DEP domain containing MTOR interacting protein (DEPTOR) in Sus scrofa [A0A480DP04]

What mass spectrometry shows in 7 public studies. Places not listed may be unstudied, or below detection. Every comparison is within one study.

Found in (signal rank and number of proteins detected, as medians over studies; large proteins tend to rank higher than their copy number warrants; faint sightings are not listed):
skeletal muscle; #1600 of 3000 (1 study)
pancreas; #2500 of 6500 (2 studies, 2200 to 2800)
longissimus dorsi muscle; #2400 of 5100 (1 study)
liver; #3700 of 5600 (1 study)
pituitary gland; #4500 of 6400 (1 study)
pancreatic ductal organoids; #5300 of 8300 (1 study)

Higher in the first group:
longissimus dorsi muscle of large-body Lijiang pigs; 6 months vs 0 months old, large-body Lijiang pigs: 3.5× (n=3)

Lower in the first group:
skeletal muscle (tibialis cranialis) of 3.5-month-old pigs; Duchenne muscular dystrophy model (DMD exon 52 deletion) vs wild type: 1.6× (n=3)